Title: LDBPK_101010 (Uncharacterized protein), Leishmania donovani

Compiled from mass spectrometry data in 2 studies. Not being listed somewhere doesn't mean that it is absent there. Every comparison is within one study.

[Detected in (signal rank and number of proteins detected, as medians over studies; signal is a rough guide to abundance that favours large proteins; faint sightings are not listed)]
axenic amastigotes  rank 1500 of 2500 (1 study)

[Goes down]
24 h putrescine starvation vs putrescine-supplemented 0 h, in Leishmania donovani ornithine decarboxylase deletion (del-odc) promastigotes: 1.6-fold (n=3)
48 h putrescine starvation vs putrescine-supplemented 0 h, in Leishmania donovani ornithine decarboxylase deletion (del-odc) promastigotes: 2.2-fold (n=3)